== Cellulose synthase operon C domain protein (ZMO1085) in Zymomonas mobilis ==

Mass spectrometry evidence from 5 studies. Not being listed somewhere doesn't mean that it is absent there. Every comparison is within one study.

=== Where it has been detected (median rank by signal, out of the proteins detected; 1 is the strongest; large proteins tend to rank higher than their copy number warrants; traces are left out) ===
cultured cells: no. 500 of 1500 (5 studies, 400 to 780)

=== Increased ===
0.3 M ethanol vs untreated minimal medium [Zymomonas mobilis ZM4 cultures grown anaerobically]: 1.7x (n=3)
0.6 M ethanol vs untreated minimal medium [Zymomonas mobilis ZM4 cultures grown anaerobically]: 1.6x (n=3)

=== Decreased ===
25% hydrolysate vs minimal medium [Zymomonas mobilis ZM4 cultures grown anaerobically]: 1.5x (n=3)
50% hydrolysate vs minimal medium [Zymomonas mobilis ZM4 cultures grown anaerobically]: 1.9x (n=3)
100% hydrolysate vs minimal medium [Zymomonas mobilis ZM4 cultures grown anaerobically]: 3x (n=3)
0.15 M isobutanol vs untreated minimal medium [Zymomonas mobilis ZM4 cultures grown anaerobically]: 2.5x (n=4)